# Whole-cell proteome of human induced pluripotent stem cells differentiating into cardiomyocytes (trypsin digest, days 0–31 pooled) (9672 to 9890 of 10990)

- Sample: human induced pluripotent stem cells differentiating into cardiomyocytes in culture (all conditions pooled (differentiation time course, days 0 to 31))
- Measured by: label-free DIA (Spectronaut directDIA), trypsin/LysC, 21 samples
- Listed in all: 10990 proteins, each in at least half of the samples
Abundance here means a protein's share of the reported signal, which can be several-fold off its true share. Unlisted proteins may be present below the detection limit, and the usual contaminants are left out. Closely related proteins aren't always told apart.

{"rank": 9672, "symbol": "AZI2", "name": "5-azacytidine-induced protein 2", "amount (ppm)": 1.8, "found in": "21/21"}
{"rank": 9673, "symbol": "FRMD4A", "name": "FERM domain-containing protein 4A", "amount (ppm)": 1.8, "found in": "21/21"}
{"rank": 9674, "symbol": "SH2D4A", "name": "SH2 domain-containing protein 4A", "amount (ppm)": 1.8, "found in": "17/21"}
{"rank": 9675, "symbol": "CPAMD8", "name": "C3 and PZP-like alpha-2-macroglobulin domain-containing protein 8", "amount (ppm)": 1.8, "found in": "16/21"}
{"rank": 9676, "symbol": "NFE2L1", "name": "Endoplasmic reticulum membrane sensor NFE2L1", "amount (ppm)": 1.8, "found in": "21/21"}
{"rank": 9677, "symbol": "CEP295", "name": "Centrosomal protein of 295 kDa", "amount (ppm)": 1.8, "found in": "21/21"}
{"rank": 9678, "symbol": "TNFRSF21", "name": "Tumor necrosis factor receptor superfamily member 21", "amount (ppm)": 1.8, "found in": "19/21"}
{"rank": 9679, "symbol": "RNF146", "name": "E3 ubiquitin-protein ligase RNF146", "amount (ppm)": 1.8, "found in": "21/21"}
{"rank": 9680, "symbol": "B3GNTL1", "name": "Queuosine-tRNA galactosyltransferase", "amount (ppm)": 1.8, "found in": "21/21"}
{"rank": 9681, "symbol": "UNKL", "name": "Unk like zinc finger", "amount (ppm)": 1.8, "found in": "21/21"}
{"rank": 9682, "symbol": "DNAJC4", "name": "DnaJ homolog subfamily C member 4", "amount (ppm)": 1.8, "found in": "21/21"}
{"rank": 9683, "symbol": "PRRT3", "name": "Proline-rich transmembrane protein 3", "amount (ppm)": 1.8, "found in": "21/21"}
{"rank": 9684, "symbol": "ICAM4", "name": "Intercellular adhesion molecule 4", "amount (ppm)": 1.8, "found in": "19/21"}
{"rank": 9685, "symbol": "DDX25", "name": "ATP-dependent RNA helicase DDX25", "amount (ppm)": 1.8, "found in": "19/21"}
{"rank": 9686, "symbol": "RIPOR2", "name": "Rho family-interacting cell polarization regulator 2", "amount (ppm)": 1.8, "found in": "20/21"}
{"rank": 9687, "symbol": "GBP4", "name": "Guanylate-binding protein 4", "amount (ppm)": 1.8, "found in": "18/21"}
{"rank": 9688, "symbol": "LTBP3", "name": "Latent-transforming growth factor beta-binding protein 3", "amount (ppm)": 1.8, "found in": "20/21"}
{"rank": 9689, "symbol": "GDAP1L1", "name": "Ganglioside-induced differentiation-associated protein 1-like 1", "amount (ppm)": 1.8, "found in": "20/21"}
{"rank": 9690, "symbol": "MTMR4", "name": "Phosphatidylinositol-3,5-bisphosphate 3-phosphatase MTMR4", "amount (ppm)": 1.8, "found in": "21/21"}
{"rank": 9691, "symbol": "WDR53", "name": "WD repeat-containing protein 53", "amount (ppm)": 1.8, "found in": "20/21"}
{"rank": 9692, "symbol": "NEK2", "name": "Serine/threonine-protein kinase Nek2", "amount (ppm)": 1.8, "found in": "19/21"}
{"rank": 9693, "symbol": "KDM7A", "name": "Lysine-specific demethylase 7A", "amount (ppm)": 1.8, "found in": "18/21"}
{"rank": 9694, "symbol": "EZH1", "name": "Histone-lysine N-methyltransferase EZH1", "amount (ppm)": 1.8, "found in": "21/21"}
{"rank": 9695, "symbol": "PCBP3", "name": "Poly(rC)-binding protein 3", "amount (ppm)": 1.8, "found in": "21/21"}
{"rank": 9696, "symbol": "PTN", "name": "Pleiotrophin", "amount (ppm)": 1.8, "found in": "20/21"}
{"rank": 9697, "symbol": "ELK1", "name": "ETS domain-containing protein Elk-1", "amount (ppm)": 1.8, "found in": "21/21"}
{"rank": 9698, "symbol": "ITGB1BP1", "name": "Integrin beta-1-binding protein 1", "amount (ppm)": 1.8, "found in": "21/21"}
{"rank": 9699, "symbol": "IFT70B", "name": "Intraflagellar transport protein 70B", "amount (ppm)": 1.8, "found in": "17/21"}
{"rank": 9700, "symbol": "GGNBP2", "name": "Gametogenetin-binding protein 2", "amount (ppm)": 1.8, "found in": "21/21"}
{"rank": 9701, "symbol": "PEG3", "name": "Paternally-expressed gene 3 protein", "amount (ppm)": 1.8, "found in": "21/21"}
{"rank": 9702, "symbol": "FBXO33", "name": "F-box only protein 33", "amount (ppm)": 1.8, "found in": "19/21"}
{"rank": 9703, "symbol": "CNTRL", "name": "Centriolin", "amount (ppm)": 1.8, "found in": "21/21"}
{"rank": 9704, "symbol": "STOML1", "name": "Stomatin-like protein 1", "amount (ppm)": 1.8, "found in": "21/21"}
{"rank": 9705, "symbol": "PAQR4", "name": "Progestin and adipoQ receptor family member 4", "amount (ppm)": 1.8, "found in": "21/21"}
{"rank": 9706, "symbol": "BMERB1", "name": "bMERB domain-containing protein 1", "amount (ppm)": 1.8, "found in": "21/21"}
{"rank": 9707, "symbol": "C22orf39", "name": "Synaptic plasticity regulator PANTS", "amount (ppm)": 1.8, "found in": "21/21"}
{"rank": 9708, "symbol": "MYNN", "name": "Myoneurin", "amount (ppm)": 1.8, "found in": "21/21"}
{"rank": 9709, "symbol": "ZNF730", "name": "Putative zinc finger protein 730", "amount (ppm)": 1.8, "found in": "19/21"}
{"rank": 9710, "symbol": "EGF", "name": "Pro-epidermal growth factor", "amount (ppm)": 1.8, "found in": "19/21"}
{"rank": 9711, "symbol": "ADAP1", "name": "Arf-GAP with dual PH domain-containing protein 1", "amount (ppm)": 1.8, "found in": "21/21"}
{"rank": 9712, "symbol": "TANGO2", "name": "Transport and Golgi organization protein 2 homolog", "amount (ppm)": 1.8, "found in": "21/21"}
{"rank": 9713, "symbol": "ZNF354C", "name": "Zinc finger protein 354C", "amount (ppm)": 1.8, "found in": "20/21"}
{"rank": 9714, "symbol": "HNF4A", "name": "Hepatocyte nuclear factor 4-alpha", "amount (ppm)": 1.8, "found in": "17/21"}
{"rank": 9715, "symbol": "GABBR1", "name": "Gamma-aminobutyric acid type B receptor subunit 1", "amount (ppm)": 1.8, "found in": "18/21"}
{"rank": 9716, "symbol": "IKZF4", "name": "IKAROS family zinc finger 4", "amount (ppm)": 1.8, "found in": "21/21"}
{"rank": 9717, "symbol": "SEPTIN4", "name": "Septin-4", "amount (ppm)": 1.8, "found in": "21/21"}
{"rank": 9718, "symbol": "STAG3", "name": "Cohesin subunit SA-3", "amount (ppm)": 1.8, "found in": "18/21"}
{"rank": 9719, "symbol": "GDPD2", "name": "Glycerophosphoinositol inositolphosphodiesterase GDPD2", "amount (ppm)": 1.8, "found in": "18/21"}
{"rank": 9720, "symbol": "OPHN1", "name": "Oligophrenin-1", "amount (ppm)": 1.8, "found in": "21/21"}
{"rank": 9721, "symbol": "TSPAN33", "name": "Tetraspanin-33", "amount (ppm)": 1.8, "found in": "21/21"}
{"rank": 9722, "symbol": "SLC36A4", "name": "Neutral amino acid uniporter 4", "amount (ppm)": 1.8, "found in": "21/21"}
{"rank": 9723, "symbol": "DYRK1B", "name": "Dual specificity tyrosine-phosphorylation-regulated kinase 1B", "amount (ppm)": 1.8, "found in": "21/21"}
{"rank": 9724, "symbol": "NRSN2", "name": "Neurensin-2", "amount (ppm)": 1.8, "found in": "21/21"}
{"rank": 9725, "symbol": "ZNF692", "name": "Zinc finger protein 692", "amount (ppm)": 1.8, "found in": "20/21"}
{"rank": 9726, "symbol": "IQCE", "name": "IQ domain-containing protein E", "amount (ppm)": 1.8, "found in": "20/21"}
{"rank": 9727, "symbol": "TPPP", "name": "Tubulin polymerization-promoting protein", "amount (ppm)": 1.8, "found in": "21/21"}
{"rank": 9728, "symbol": "ZAP70", "name": "Tyrosine-protein kinase ZAP-70", "amount (ppm)": 1.8, "found in": "15/21"}
{"rank": 9729, "symbol": "MICA", "name": "MHC class I polypeptide-related sequence A", "amount (ppm)": 1.8, "found in": "21/21"}
{"rank": 9730, "symbol": "KLHL17", "name": "Kelch-like protein 17", "amount (ppm)": 1.8, "found in": "19/21"}
{"rank": 9731, "symbol": "MDM4", "name": "Protein Mdm4", "amount (ppm)": 1.8, "found in": "20/21"}
{"rank": 9732, "symbol": "AFMID", "name": "Kynurenine formamidase", "amount (ppm)": 1.8, "found in": "21/21"}
{"rank": 9733, "symbol": "FAM185A", "name": "Protein FAM185A", "amount (ppm)": 1.8, "found in": "21/21"}
{"rank": 9734, "symbol": "F3", "name": "Tissue factor", "amount (ppm)": 1.8, "found in": "19/21"}
{"rank": 9735, "symbol": "TRIM39", "name": "E3 ubiquitin-protein ligase TRIM39", "amount (ppm)": 1.8, "found in": "21/21"}
{"rank": 9736, "symbol": "RORB", "name": "Nuclear receptor ROR-beta", "amount (ppm)": 1.8, "found in": "13/21"}
{"rank": 9737, "symbol": "KATNIP", "name": "Katanin-interacting protein", "amount (ppm)": 1.8, "found in": "21/21"}
{"rank": 9738, "symbol": "TMEM219", "name": "Insulin-like growth factor-binding protein 3 receptor", "amount (ppm)": 1.8, "found in": "21/21"}
{"rank": 9739, "symbol": "ZNF765", "name": "Zinc finger protein 765", "amount (ppm)": 1.8, "found in": "18/21"}
{"rank": 9740, "symbol": "HIPK1", "name": "Homeodomain-interacting protein kinase 1", "amount (ppm)": 1.8, "found in": "21/21"}
{"rank": 9741, "symbol": "DPP6", "name": "A-type potassium channel modulatory protein DPP6", "amount (ppm)": 1.8, "found in": "15/21"}
{"rank": 9742, "symbol": "ARHGAP44", "name": "Rho GTPase-activating protein 44", "amount (ppm)": 1.8, "found in": "21/21"}
{"rank": 9743, "symbol": "FBXW2", "name": "F-box/WD repeat-containing protein 2", "amount (ppm)": 1.8, "found in": "21/21"}
{"rank": 9744, "symbol": "TYMP", "name": "Thymidine phosphorylase", "amount (ppm)": 1.8, "found in": "17/21"}
{"rank": 9745, "symbol": "CCDC80", "name": "Coiled-coil domain-containing protein 80", "amount (ppm)": 1.8, "found in": "13/21"}
{"rank": 9746, "symbol": "ADPRH", "name": "ADP-ribosylhydrolase ARH1", "amount (ppm)": 1.8, "found in": "21/21"}
{"rank": 9747, "symbol": "ZNF440", "name": "Zinc finger protein 440", "amount (ppm)": 1.8, "found in": "21/21"}
{"rank": 9748, "symbol": "ETFBKMT", "name": "Electron transfer flavoprotein beta subunit lysine methyltransferase", "amount (ppm)": 1.7, "found in": "17/21"}
{"rank": 9749, "symbol": "PSAPL1", "name": "Proactivator polypeptide-like 1", "amount (ppm)": 1.7, "found in": "11/21"}
{"rank": 9750, "symbol": "ZDHHC23", "name": "Palmitoyltransferase", "amount (ppm)": 1.7, "found in": "20/21"}
{"rank": 9751, "symbol": "NTN3", "name": "Netrin-3", "amount (ppm)": 1.7, "found in": "12/21"}
{"rank": 9752, "symbol": "ADGRG6", "name": "Adhesion G-protein coupled receptor G6", "amount (ppm)": 1.7, "found in": "19/21"}
{"rank": 9753, "symbol": "DCX", "name": "Neuronal migration protein doublecortin", "amount (ppm)": 1.7, "found in": "21/21"}
{"rank": 9754, "symbol": "TRMT44", "name": "Probable tRNA (uracil-O(2)-)-methyltransferase", "amount (ppm)": 1.7, "found in": "21/21"}
{"rank": 9755, "symbol": "ZNF675", "name": "Zinc finger protein 675", "amount (ppm)": 1.7, "found in": "18/21"}
{"rank": 9756, "symbol": "ZNF45", "name": "Zinc finger protein 45", "amount (ppm)": 1.7, "found in": "21/21"}
{"rank": 9757, "symbol": "TEC", "name": "Tyrosine-protein kinase Tec", "amount (ppm)": 1.7, "found in": "21/21"}
{"rank": 9758, "symbol": "MGARP", "name": "Protein MGARP", "amount (ppm)": 1.7, "found in": "21/21"}
{"rank": 9759, "symbol": "ZNF76", "name": "Zinc finger protein 76", "amount (ppm)": 1.7, "found in": "21/21"}
{"rank": 9760, "symbol": "MCOLN3", "name": "Mucolipin-3", "amount (ppm)": 1.7, "found in": "19/21"}
{"rank": 9761, "symbol": "ZNF57", "name": "Zinc finger protein 57", "amount (ppm)": 1.7, "found in": "18/21"}
{"rank": 9762, "symbol": "ICA1", "name": "Islet cell autoantigen 1", "amount (ppm)": 1.7, "found in": "21/21"}
{"rank": 9763, "symbol": "PYROXD2", "name": "Pyridine nucleotide-disulfide oxidoreductase domain-containing protein 2", "amount (ppm)": 1.7, "found in": "16/21"}
{"rank": 9764, "symbol": "PRKX", "name": "cAMP-dependent protein kinase catalytic subunit PRKX", "amount (ppm)": 1.7, "found in": "15/21"}
{"rank": 9765, "symbol": "MOB3A", "name": "MOB kinase activator 3A", "amount (ppm)": 1.7, "found in": "20/21"}
{"rank": 9766, "symbol": "S1PR1", "name": "Sphingosine 1-phosphate receptor 1", "amount (ppm)": 1.7, "found in": "20/21"}
{"rank": 9767, "symbol": "KIF26B", "name": "Kinesin-like protein KIF26B", "amount (ppm)": 1.7, "found in": "20/21"}
{"rank": 9768, "symbol": "MEGF10", "name": "Multiple epidermal growth factor-like domains protein 10", "amount (ppm)": 1.7, "found in": "18/21"}
{"rank": 9769, "symbol": "ZHX1", "name": "Zinc fingers and homeoboxes protein 1", "amount (ppm)": 1.7, "found in": "20/21"}
{"rank": 9770, "symbol": "LTO1", "name": "Protein LTO1 homolog", "amount (ppm)": 1.7, "found in": "21/21"}
{"rank": 9771, "symbol": "NICOL1", "name": "NELL2-interacting cell ontogeny regulator 1", "amount (ppm)": 1.7, "found in": "21/21"}
{"rank": 9772, "symbol": "PKP3", "name": "Plakophilin-3", "amount (ppm)": 1.7, "found in": "21/21"}
{"rank": 9773, "symbol": "FAT4", "name": "Protocadherin Fat 4", "amount (ppm)": 1.7, "found in": "20/21"}
{"rank": 9774, "symbol": "ZNF443", "name": "Zinc finger protein 443", "amount (ppm)": 1.7, "found in": "20/21"}
{"rank": 9775, "symbol": "PRR15", "name": "Proline-rich protein 15", "amount (ppm)": 1.7, "found in": "21/21"}
{"rank": 9776, "symbol": "BRSK1", "name": "Serine/threonine-protein kinase BRSK1", "amount (ppm)": 1.7, "found in": "21/21"}
{"rank": 9777, "symbol": "DNAJC15", "name": "DnaJ homolog subfamily C member 15", "amount (ppm)": 1.7, "found in": "21/21"}
{"rank": 9778, "symbol": "PPP1R14A", "name": "Protein phosphatase 1 regulatory subunit 14A", "amount (ppm)": 1.7, "found in": "21/21"}
{"rank": 9779, "symbol": "SAMTOR", "name": "S-adenosylmethionine sensor upstream of mTORC1", "amount (ppm)": 1.7, "found in": "13/21"}
{"rank": 9780, "symbol": "AKT3", "name": "non-specific serine/threonine protein kinase", "amount (ppm)": 1.7, "found in": "21/21"}
{"rank": 9781, "symbol": "FICD", "name": "Protein adenylyltransferase FICD", "amount (ppm)": 1.7, "found in": "18/21"}
{"rank": 9782, "symbol": "SLC25A42", "name": "Mitochondrial coenzyme A transporter SLC25A42", "amount (ppm)": 1.7, "found in": "13/21"}
{"rank": 9783, "symbol": "DOLK", "name": "Dolichol kinase", "amount (ppm)": 1.7, "found in": "21/21"}
{"rank": 9784, "symbol": "ZNF296", "name": "Zinc finger protein 296", "amount (ppm)": 1.7, "found in": "18/21"}
{"rank": 9785, "symbol": "ZNF548", "name": "Zinc finger protein 548", "amount (ppm)": 1.7, "found in": "21/21"}
{"rank": 9786, "symbol": "XRCC3", "name": "DNA repair protein XRCC3", "amount (ppm)": 1.7, "found in": "21/21"}
{"rank": 9787, "symbol": "TBC1D25", "name": "TBC1 domain family member 25", "amount (ppm)": 1.7, "found in": "21/21"}
{"rank": 9788, "symbol": "KDM4C", "name": "Lysine-specific demethylase 4C", "amount (ppm)": 1.7, "found in": "21/21"}
{"rank": 9789, "symbol": "TMEM38A", "name": "Trimeric intracellular cation channel type A", "amount (ppm)": 1.7, "found in": "11/21"}
{"rank": 9790, "symbol": "ANKIB1", "name": "Ankyrin repeat and IBR domain-containing protein 1", "amount (ppm)": 1.7, "found in": "21/21"}
{"rank": 9791, "symbol": "ITGA8", "name": "Integrin alpha-8", "amount (ppm)": 1.7, "found in": "17/21"}
{"rank": 9792, "symbol": "SH2D3A", "name": "SH2 domain-containing protein 3A", "amount (ppm)": 1.7, "found in": "19/21"}
{"rank": 9793, "symbol": "GREM2", "name": "Gremlin-2", "amount (ppm)": 1.7, "found in": "17/21"}
{"rank": 9794, "symbol": "BCL6", "name": "B-cell lymphoma 6 protein", "amount (ppm)": 1.7, "found in": "18/21"}
{"rank": 9795, "symbol": "RTN4R", "name": "Reticulon-4 receptor", "amount (ppm)": 1.7, "found in": "15/21"}
{"rank": 9796, "symbol": "NPHP1", "name": "Nephrocystin-1", "amount (ppm)": 1.7, "found in": "21/21"}
{"rank": 9797, "symbol": "ARHGAP45", "name": "Rho GTPase-activating protein 45", "amount (ppm)": 1.7, "found in": "21/21"}
{"rank": 9798, "symbol": "TIGD1", "name": "Tigger transposable element-derived protein 1", "amount (ppm)": 1.7, "found in": "21/21"}
{"rank": 9799, "symbol": "ZNF669", "name": "Zinc finger protein 669", "amount (ppm)": 1.7, "found in": "19/21"}
{"rank": 9800, "symbol": "COL9A3", "name": "Collagen alpha-3(IX) chain", "amount (ppm)": 1.7, "found in": "21/21"}
{"rank": 9801, "symbol": "RTKN2", "name": "Rhotekin-2", "amount (ppm)": 1.7, "found in": "16/21"}
{"rank": 9802, "symbol": "ADAMTS2", "name": "A disintegrin and metalloproteinase with thrombospondin motifs 2", "amount (ppm)": 1.7, "found in": "20/21"}
{"rank": 9803, "symbol": "CCDC15", "name": "Coiled-coil domain-containing protein 15", "amount (ppm)": 1.7, "found in": "21/21"}
{"rank": 9804, "symbol": "RASAL1", "name": "RasGAP-activating-like protein 1", "amount (ppm)": 1.7, "found in": "16/21"}
{"rank": 9805, "symbol": "ABITRAM", "name": "Protein Abitram", "amount (ppm)": 1.7, "found in": "21/21"}
{"rank": 9806, "symbol": "PIGL", "name": "N-acetylglucosaminyl-phosphatidylinositol de-N-acetylase", "amount (ppm)": 1.7, "found in": "20/21"}
{"rank": 9807, "symbol": "SRRD", "name": "SRR1-like protein", "amount (ppm)": 1.7, "found in": "20/21"}
{"rank": 9808, "symbol": "TNFRSF11A", "name": "Tumor necrosis factor receptor superfamily member 11A", "amount (ppm)": 1.7, "found in": "15/21"}
{"rank": 9809, "symbol": "RASA4", "name": "Ras GTPase-activating protein 4", "amount (ppm)": 1.7, "found in": "21/21"}
{"rank": 9810, "symbol": "SPRY1", "name": "Protein sprouty homolog 1", "amount (ppm)": 1.7, "found in": "21/21"}
{"rank": 9811, "symbol": "DISP1", "name": "Protein dispatched homolog 1", "amount (ppm)": 1.7, "found in": "21/21"}
{"rank": 9812, "symbol": "RNF145", "name": "RING finger protein 145", "amount (ppm)": 1.7, "found in": "21/21"}
{"rank": 9813, "symbol": "MSTRG.4493.1_10", "name": "", "amount (ppm)": 1.7, "found in": "21/21"}
{"rank": 9814, "symbol": "FAM20C", "name": "Extracellular serine/threonine protein kinase FAM20C", "amount (ppm)": 1.7, "found in": "19/21"}
{"rank": 9815, "symbol": "PIGB", "name": "GPI alpha-1,2-mannosyltransferase 3", "amount (ppm)": 1.7, "found in": "21/21"}
{"rank": 9816, "symbol": "NMRK1", "name": "Nicotinamide riboside kinase 1", "amount (ppm)": 1.7, "found in": "21/21"}
{"rank": 9817, "symbol": "GABRA3", "name": "Gamma-aminobutyric acid receptor subunit alpha-3", "amount (ppm)": 1.7, "found in": "15/21"}
{"rank": 9818, "symbol": "ZNF613", "name": "Zinc finger protein 613", "amount (ppm)": 1.7, "found in": "20/21"}
{"rank": 9819, "symbol": "PDE1B", "name": "Dual specificity calcium/calmodulin-dependent 3',5'-cyclic nucleotide phosphodiesterase 1B", "amount (ppm)": 1.7, "found in": "19/21"}
{"rank": 9820, "symbol": "AKIP1", "name": "A-kinase-interacting protein 1", "amount (ppm)": 1.7, "found in": "21/21"}
{"rank": 9821, "symbol": "GIPC2", "name": "PDZ domain-containing protein GIPC2", "amount (ppm)": 1.7, "found in": "19/21"}
{"rank": 9822, "symbol": "KCNQ5", "name": "Potassium voltage-gated channel subfamily KQT member 5", "amount (ppm)": 1.7, "found in": "15/21"}
{"rank": 9823, "symbol": "PRELID1", "name": "PRELI domain-containing protein 1, mitochondrial", "amount (ppm)": 1.7, "found in": "19/21"}
{"rank": 9824, "symbol": "CCND2", "name": "G1/S-specific cyclin-D2", "amount (ppm)": 1.7, "found in": "20/21"}
{"rank": 9825, "symbol": "FANCC", "name": "Fanconi anemia group C protein", "amount (ppm)": 1.7, "found in": "17/21"}
{"rank": 9826, "symbol": "ARHGAP6", "name": "Rho GTPase-activating protein 6", "amount (ppm)": 1.7, "found in": "14/21"}
{"rank": 9827, "symbol": "RNF141", "name": "RING finger protein 141", "amount (ppm)": 1.7, "found in": "20/21"}
{"rank": 9828, "symbol": "ADCYAP1R1", "name": "Pituitary adenylate cyclase-activating polypeptide type I receptor", "amount (ppm)": 1.7, "found in": "15/21"}
{"rank": 9829, "symbol": "TMCO4", "name": "Transmembrane and coiled-coil domain-containing protein 4", "amount (ppm)": 1.7, "found in": "21/21"}
{"rank": 9830, "symbol": "B3GNT8", "name": "UDP-GlcNAc:betaGal beta-1,3-N-acetylglucosaminyltransferase 8", "amount (ppm)": 1.7, "found in": "19/21"}
{"rank": 9831, "symbol": "GTDC1", "name": "tRNA-queuosine alpha-mannosyltransferase", "amount (ppm)": 1.7, "found in": "21/21"}
{"rank": 9832, "symbol": "ADGRB2", "name": "Adhesion G protein-coupled receptor B2", "amount (ppm)": 1.7, "found in": "20/21"}
{"rank": 9833, "symbol": "DPP10", "name": "Inactive dipeptidyl peptidase 10", "amount (ppm)": 1.7, "found in": "20/21"}
{"rank": 9834, "symbol": "TMEM98", "name": "Transmembrane protein 98", "amount (ppm)": 1.7, "found in": "20/21"}
{"rank": 9835, "symbol": "HOXB4", "name": "Homeobox protein Hox-B4", "amount (ppm)": 1.7, "found in": "13/21"}
{"rank": 9836, "symbol": "LYNX1", "name": "Ly-6/neurotoxin-like protein 1", "amount (ppm)": 1.7, "found in": "21/21"}
{"rank": 9837, "symbol": "ZNF676", "name": "Zinc finger protein 676", "amount (ppm)": 1.7, "found in": "21/21"}
{"rank": 9838, "symbol": "ETAA1", "name": "Ewing's tumor-associated antigen 1", "amount (ppm)": 1.7, "found in": "20/21"}
{"rank": 9839, "symbol": "PLEKHM1", "name": "Pleckstrin homology domain-containing family M member 1", "amount (ppm)": 1.7, "found in": "21/21"}
{"rank": 9840, "symbol": "FAM110B", "name": "Protein FAM110B", "amount (ppm)": 1.7, "found in": "21/21"}
{"rank": 9841, "symbol": "TUBD1", "name": "Tubulin delta chain", "amount (ppm)": 1.7, "found in": "17/21"}
{"rank": 9842, "symbol": "SLC25A16", "name": "Solute carrier family 25 member 16", "amount (ppm)": 1.7, "found in": "21/21"}
{"rank": 9843, "symbol": "SHF", "name": "Src homology 2 domain containing F", "amount (ppm)": 1.7, "found in": "17/21"}
{"rank": 9844, "symbol": "MICALL2", "name": "MICAL-like protein 2", "amount (ppm)": 1.7, "found in": "21/21"}
{"rank": 9845, "symbol": "PAOX", "name": "Peroxisomal N(1)-acetyl-spermine/spermidine oxidase", "amount (ppm)": 1.7, "found in": "21/21"}
{"rank": 9846, "symbol": "INTU", "name": "Protein inturned", "amount (ppm)": 1.6, "found in": "19/21"}
{"rank": 9847, "symbol": "THAP3", "name": "THAP domain-containing protein 3", "amount (ppm)": 1.6, "found in": "21/21"}
{"rank": 9848, "symbol": "FUT1", "name": "Galactoside alpha-(1,2)-fucosyltransferase 1", "amount (ppm)": 1.6, "found in": "18/21"}
{"rank": 9849, "symbol": "CFAP418", "name": "Cilia- and flagella-associated protein 418", "amount (ppm)": 1.6, "found in": "21/21"}
{"rank": 9850, "symbol": "ADAMTS4", "name": "A disintegrin and metalloproteinase with thrombospondin motifs 4", "amount (ppm)": 1.6, "found in": "21/21"}
{"rank": 9851, "symbol": "MPPE1", "name": "Metallophosphoesterase 1", "amount (ppm)": 1.6, "found in": "21/21"}
{"rank": 9852, "symbol": "CEP57L1", "name": "Centrosomal protein CEP57L1", "amount (ppm)": 1.6, "found in": "18/21"}
{"rank": 9853, "symbol": "INSIG1", "name": "Insulin-induced gene 1 protein", "amount (ppm)": 1.6, "found in": "20/21"}
{"rank": 9854, "symbol": "KCTD21", "name": "BTB/POZ domain-containing protein KCTD21", "amount (ppm)": 1.6, "found in": "15/21"}
{"rank": 9855, "symbol": "ZDHHC8", "name": "Palmitoyltransferase ZDHHC8", "amount (ppm)": 1.6, "found in": "21/21"}
{"rank": 9856, "symbol": "ZNF714", "name": "Zinc finger protein 714", "amount (ppm)": 1.6, "found in": "16/21"}
{"rank": 9857, "symbol": "TPRA1", "name": "Transmembrane protein adipocyte-associated 1", "amount (ppm)": 1.6, "found in": "21/21"}
{"rank": 9858, "symbol": "GPRIN3", "name": "G protein-regulated inducer of neurite outgrowth 3", "amount (ppm)": 1.6, "found in": "12/21"}
{"rank": 9859, "symbol": "ARMC7", "name": "Armadillo repeat-containing protein 7", "amount (ppm)": 1.6, "found in": "21/21"}
{"rank": 9860, "symbol": "ZBTB38", "name": "Zinc finger and BTB domain-containing protein 38", "amount (ppm)": 1.6, "found in": "21/21"}
{"rank": 9861, "symbol": "TNIP2", "name": "TNFAIP3-interacting protein 2", "amount (ppm)": 1.6, "found in": "21/21"}
{"rank": 9862, "symbol": "ATF7IP2", "name": "Activating transcription factor 7-interacting protein 2", "amount (ppm)": 1.6, "found in": "21/21"}
{"rank": 9863, "symbol": "CPM", "name": "Carboxypeptidase M", "amount (ppm)": 1.6, "found in": "16/21"}
{"rank": 9864, "symbol": "ZNF718", "name": "Zinc finger protein 718", "amount (ppm)": 1.6, "found in": "20/21"}
{"rank": 9865, "symbol": "RASGRP1", "name": "RAS guanyl-releasing protein 1", "amount (ppm)": 1.6, "found in": "16/21"}
{"rank": 9866, "symbol": "ST8SIA2", "name": "Alpha-2,8-sialyltransferase 8B", "amount (ppm)": 1.6, "found in": "16/21"}
{"rank": 9867, "symbol": "WDR90", "name": "WD repeat-containing protein 90", "amount (ppm)": 1.6, "found in": "20/21"}
{"rank": 9868, "symbol": "GBX2", "name": "Homeobox protein GBX-2", "amount (ppm)": 1.6, "found in": "17/21"}
{"rank": 9869, "symbol": "ZNF670", "name": "Zinc finger protein 670", "amount (ppm)": 1.6, "found in": "21/21"}
{"rank": 9870, "symbol": "CA13", "name": "Carbonic anhydrase 13", "amount (ppm)": 1.6, "found in": "21/21"}
{"rank": 9871, "symbol": "F13A1", "name": "Coagulation factor XIII A chain", "amount (ppm)": 1.6, "found in": "12/21"}
{"rank": 9872, "symbol": "OLFM1", "name": "Noelin", "amount (ppm)": 1.6, "found in": "16/21"}
{"rank": 9873, "symbol": "SFMBT2", "name": "Scm-like with four MBT domains protein 2", "amount (ppm)": 1.6, "found in": "21/21"}
{"rank": 9874, "symbol": "ZNF263", "name": "Zinc finger protein 263", "amount (ppm)": 1.6, "found in": "20/21"}
{"rank": 9875, "symbol": "DIRAS1", "name": "GTP-binding protein Di-Ras1", "amount (ppm)": 1.6, "found in": "19/21"}
{"rank": 9876, "symbol": "CIPC", "name": "CLOCK-interacting pacemaker", "amount (ppm)": 1.6, "found in": "21/21"}
{"rank": 9877, "symbol": "IFFO1", "name": "Non-homologous end joining factor IFFO1", "amount (ppm)": 1.6, "found in": "21/21"}
{"rank": 9878, "symbol": "DMKN", "name": "Dermokine", "amount (ppm)": 1.6, "found in": "21/21"}
{"rank": 9879, "symbol": "MTUS1", "name": "Microtubule-associated tumor suppressor 1", "amount (ppm)": 1.6, "found in": "21/21"}
{"rank": 9880, "symbol": "SNAI1", "name": "Zinc finger protein SNAI1", "amount (ppm)": 1.6, "found in": "16/21"}
{"rank": 9881, "symbol": "SLC25A37", "name": "Mitoferrin-1", "amount (ppm)": 1.6, "found in": "21/21"}
{"rank": 9882, "symbol": "LRRC28", "name": "Leucine-rich repeat-containing protein 28", "amount (ppm)": 1.6, "found in": "21/21"}
{"rank": 9883, "symbol": "NFATC2", "name": "Nuclear factor of activated T-cells, cytoplasmic 2", "amount (ppm)": 1.6, "found in": "21/21"}
{"rank": 9884, "symbol": "MFSD14B", "name": "Hippocampus abundant transcript-like protein 1", "amount (ppm)": 1.6, "found in": "20/21"}
{"rank": 9885, "symbol": "SLCO2A1", "name": "Solute carrier organic anion transporter family member 2A1", "amount (ppm)": 1.6, "found in": "21/21"}
{"rank": 9886, "symbol": "CPLX2", "name": "Complexin-2", "amount (ppm)": 1.6, "found in": "14/21"}
{"rank": 9887, "symbol": "KLHL5", "name": "Kelch-like protein 5", "amount (ppm)": 1.6, "found in": "21/21"}
{"rank": 9888, "symbol": "ZNF585B", "name": "Zinc finger protein 585B", "amount (ppm)": 1.6, "found in": "21/21"}
{"rank": 9889, "symbol": "FAM156A", "name": "Protein FAM156A/FAM156B", "amount (ppm)": 1.6, "found in": "21/21"}
{"rank": 9890, "symbol": "POU3F4", "name": "POU domain protein", "amount (ppm)": 1.6, "found in": "13/21"}